# SAUSA300_1361 – Heptaprenyl pyrophosphate synthase subunit A in Staphylococcus aureus [A0A0H2XI67]

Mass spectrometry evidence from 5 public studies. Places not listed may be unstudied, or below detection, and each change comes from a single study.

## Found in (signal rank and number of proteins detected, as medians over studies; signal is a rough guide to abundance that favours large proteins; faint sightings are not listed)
  cultured cells	#840 of 1700 (4 studies, 500 to 1100)

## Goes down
  growth on bovine serum vs growth on BHI, in Staphylococcus aureus JE2 (MRSA) cultures grown on agar: quantified only in BHI (n=5)

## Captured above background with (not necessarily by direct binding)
  6 µM L15 probe vs DMSO, in Staphylococcus aureus USA300 Lac (JE2) cells, UV-irradiated, biotin-clicked and streptavidin-enriched: 2× (n=4)